## UBA2, SUMO-activating enzyme subunit 2, Felis catus

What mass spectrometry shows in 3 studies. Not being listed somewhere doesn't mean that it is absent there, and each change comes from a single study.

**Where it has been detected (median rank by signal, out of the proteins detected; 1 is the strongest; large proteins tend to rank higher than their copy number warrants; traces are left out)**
* renal medulla: no. 750 of 2400 (1 study)
* renal cortex: no. 1000 of 2600 (1 study)
* oocytes: no. 1300 of 3200 (1 study)
* connective tissue: no. 1100 of 1800 (1 study)